# E2F1 interactors immunoprecipitated from human HCT116 colon cancer cells compared with an E2F1-knockout control

E2F1 is a cell-cycle transcription factor that binds DNA as a heterodimer with a DP protein and is held in check by the retinoblastoma protein pRb. E2F1 was immunoprecipitated with an anti-E2F1 antibody from wild-type HCT116 colorectal carcinoma cells. The same immunoprecipitation was done in HCT116 cells with E2F1 removed by CRISPR, so proteins recovered only from wild-type cells are candidate E2F1 partners rather than antibody or bead background.

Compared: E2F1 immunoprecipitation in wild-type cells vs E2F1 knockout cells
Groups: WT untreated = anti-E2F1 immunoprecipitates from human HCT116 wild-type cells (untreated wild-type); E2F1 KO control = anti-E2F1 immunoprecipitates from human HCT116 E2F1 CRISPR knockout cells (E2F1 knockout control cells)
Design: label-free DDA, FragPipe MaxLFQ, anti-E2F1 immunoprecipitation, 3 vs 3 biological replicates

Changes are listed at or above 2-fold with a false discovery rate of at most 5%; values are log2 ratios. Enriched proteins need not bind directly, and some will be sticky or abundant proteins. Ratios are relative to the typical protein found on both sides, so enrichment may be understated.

Of 253 proteins tested, 2 were enriched.

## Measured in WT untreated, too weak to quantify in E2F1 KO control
gene	description	replicates_detected
E2F1	Transcription factor E2F1	3/3
TFDP1	Transcription factor Dp-1	3/3

Among the proteins that separate wild-type from knockout immunoprecipitates are E2F1 itself and DP-1 (TFDP1), its heterodimerization partner. Both were not detected in the knockout control, which confirms that the pull-down captured the E2F1–DP1 complex.